**DG 36:5**

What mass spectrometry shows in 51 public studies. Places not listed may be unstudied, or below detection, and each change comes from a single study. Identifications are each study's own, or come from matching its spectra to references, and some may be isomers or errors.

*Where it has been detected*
• blood plasma (Homo sapiens) | 12 studies
• liver (Mus musculus) | 7 studies
• blood serum (Homo sapiens) | 5 studies
• sciatic nerve (Mus musculus) | 3 studies
• liver (Homo sapiens) | 2 studies
• kidney (Mus musculus) | 2 studies
• blood plasma (Mus musculus) | 2 studies
• blood serum (Mus musculus) | 2 studies
• feces (Mus musculus) | 2 studies
• blood plasma (Rattus norvegicus) | 2 studies
• eggs (Aedes albopictus) | 1 study
• Huh7 cells (Homo sapiens) | 1 study
• Huh-7 Lok cells (Homo sapiens) | 1 study
• subcutaneous adipose tissue (Homo sapiens) | 1 study
• pancreatic cyst fluid (Homo sapiens) | 1 study
• skeletal muscle (Homo sapiens) | 1 study
• muscle (Homo sapiens) | 1 study
• prostate (Homo sapiens) | 1 study
• hepatocytes (Homo sapiens) | 1 study
• aortic valve (Homo sapiens) | 1 study
• MIA PaCa-2 cells (Homo sapiens) | 1 study
• glioblastoma stem cells (Homo sapiens) | 1 study
• retina (Mus musculus) | 1 study
• dorsal root ganglion (Mus musculus) | 1 study
• macrophages (Mus musculus) | 1 study
• skeletal muscle (Mus musculus) | 1 study
• epididymal adipose tissue (Mus musculus) | 1 study
• lung airways (Mus musculus) | 1 study
• ear skin (Mus musculus) | 1 study
• inguinal adipose tissue (Mus musculus) | 1 study
• perigonadal adipose tissue (Mus musculus) | 1 study
• supraspinatus muscle (Rattus norvegicus) | 1 study
• distal colon (Rattus norvegicus) | 1 study
• colon (Rattus norvegicus) | 1 study
• intestinal neoplasm (Rattus norvegicus) | 1 study

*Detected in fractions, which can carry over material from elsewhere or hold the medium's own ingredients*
• corpus luteum, lipid droplets (Bos taurus) | 1 study

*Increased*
• calcific vs mildly diseased section [tricuspid aortic valve tissue from female patients with fibro-calcific aortic valve disease]: 3.2-fold (n=6)
• calcific vs mildly diseased section [tricuspid aortic valve tissue from male patients with fibro-calcific aortic valve disease]: 2.5-fold (n=8)
• calcific vs mildly diseased section [bicuspid aortic valve tissue from male patients with fibro-calcific aortic valve disease]: 7.4-fold (n=4)
• db/db diabetic vs db/m control [blood plasma of mice]: 5.2-fold (n=5)
• GLA-rich borage oil meal vs control fat meal, both at 4 h [blood plasma of healthy adults in a meal-challenge crossover study]: 4.4-fold (n=20)
• 2 h after GLA-rich meal vs fasting baseline [blood plasma of healthy adults in a meal-challenge crossover study]: 4-fold (n=22)
• 2 h vs 0 h after a gamma-linolenic acid (borage oil) meal [blood plasma of healthy adult volunteers]: 2-fold (n=22)
• 4 h vs 0 h after a gamma-linolenic acid (borage oil) meal [blood plasma of healthy adult volunteers]: 2.6-fold (n=22)
• gamma-linolenic acid (borage oil) meal vs control-fat meal, 2 h after the meal [blood plasma of healthy adult volunteers]: 2-fold (n=20)
• gamma-linolenic acid (borage oil) meal vs control-fat meal, 4 h after the meal [blood plasma of healthy adult volunteers]: 2.6-fold (n=20)
• 2 h after GLA-rich borage oil meal vs before the meal [blood plasma of healthy adults]: 1.8-fold (n=22)
• 4 h after GLA-rich borage oil meal vs before the meal [blood plasma of healthy adults]: 2.3-fold (n=22)
• GLA-rich borage oil meal vs control fat meal, both 4 h after the meal [blood plasma of healthy adults]: 2.3-fold (n=20)
• 4 h vs 0 h after gamma-linolenic acid fat meal [blood plasma of healthy adults]: 1.7-fold (n=22)
• 2 h vs 0 h after a gamma-linolenic acid-rich fat meal [blood plasma of healthy adults]: 3.7-fold (n=22)
• gamma-linolenic acid-rich fat vs control fat meal, 4 h after the meal [blood plasma of healthy adults]: 5.9-fold (n=20)
• GLA fat meal (4 h) vs control fat meal (4 h) [blood plasma of healthy adult volunteers]: 14-fold (n=20)
• 4 h after GLA fat meal vs baseline [blood plasma of healthy adult volunteers]: 20-fold (n=22)
• 2 h vs 0 h after gamma-linolenic acid fat meal [blood plasma of healthy adult humans]: 3.4-fold (n=22)
• 4 h vs 0 h after gamma-linolenic acid fat meal [blood plasma of healthy adult humans]: 5-fold (n=22)
• gamma-linolenic acid fat meal vs control fat meal, at 2 h [blood plasma of healthy adult humans]: 3.3-fold (n=20)
• gamma-linolenic acid fat meal vs control fat meal, at 4 h [blood plasma of healthy adult humans]: 4.1-fold (n=20)
• GLA-rich borage oil meal vs control fat meal, 4 h after the meal [blood plasma of healthy adults]: 20-fold (n=20)
• 2 h after GLA-rich borage oil meal vs before the meal [blood plasma of healthy adults]: 17-fold (n=22)
• 4 h after GLA-rich borage oil meal vs before the meal [blood plasma of healthy adults]: 27-fold (n=22)
• gamma-linolenic acid (borage oil) meal vs control fat meal, both at 2 h [blood plasma of healthy adults]: 8-fold (n=20)
• gamma-linolenic acid (borage oil) meal vs control fat meal, both at 4 h [blood plasma of healthy adults]: 7.2-fold (n=20)
• 4 h after gamma-linolenic acid (borage oil) meal vs before the meal [blood plasma of healthy adults]: 9.3-fold (n=22)
• fish oil vs no fish oil, both with AOM [colon of rats]: 1.8-fold (n=3)
• high-fat diet vs control diet, at 16 weeks [dorsal root ganglia of male C57BL/6 mice]: 2.7-fold (n=10)
• high-fat diet vs control diet, at 24 weeks [dorsal root ganglia of male C57BL/6 mice]: 2-fold (n=10)
• grain-based chow vs low-fiber purified diet, both with anti-PD-1 [feces of female C57BL/6J mice bearing subcutaneous tumors]: 4.2-fold (n=6)
• CMPD1 (25 µM, 14 days) persister cells vs untreated parent cells [human RKI1 patient-derived glioblastoma stem cells]: 4.5-fold (n=3)
• db/db diabetic vs db/m control [sciatic nerve of mice]: 2.9-fold (n=10)

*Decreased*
• low-fiber purified diet vs chow, both with anti-PD-1 [serum of female C57BL/6J mice bearing subcutaneous tumors]: 2.8-fold (n=8)
• diet reversal to 10% fat vs continued high-fat diet, at 24 weeks [dorsal root ganglia of male C57BL/6 mice]: 2.3-fold (n=10)
• Spade vs wild type at 10 weeks [ear skin of mice at 10 weeks of age]: 1.7-fold (n=3)
• aged (112 weeks) vs young (8 weeks) [liver of male C57BL/6J mice]: 4.6-fold (n=5)
• db/db diabetic vs db/m control [retina of mice]: 1.8-fold (n=10)